Schizosaccharomyces pombe SPAC15E1.04 – Probable thymidylate synthase

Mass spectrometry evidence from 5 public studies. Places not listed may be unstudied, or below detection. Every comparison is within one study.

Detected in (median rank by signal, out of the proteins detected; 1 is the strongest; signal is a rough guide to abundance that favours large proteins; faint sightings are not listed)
cultured cells | rank 980 of 2400 (3 studies, 780 to 1300)

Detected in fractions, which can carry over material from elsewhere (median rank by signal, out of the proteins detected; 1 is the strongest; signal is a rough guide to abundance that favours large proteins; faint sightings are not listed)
cultured cells, culture medium | rank 430 of 2800 (1 study)

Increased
Schizosaccharomyces pombe whole-cell lysates; phosphate-free medium for 4 h vs before starvation: 1.5x
Schizosaccharomyces pombe whole-cell lysates; phosphate-free medium for 8 h vs before starvation: 1.9x
Schizosaccharomyces pombe whole-cell lysates; phosphate-free medium for 12 h vs before starvation: 1.8x
Schizosaccharomyces pombe whole-cell lysates; phosphate-free medium for 24 h vs before starvation: 1.5x
culture medium of Schizosaccharomyces pombe cells grown in defined synthetic medium for 12 h; phosphate starvation for 12 h vs phosphate-replete medium: 5.2x (n=3)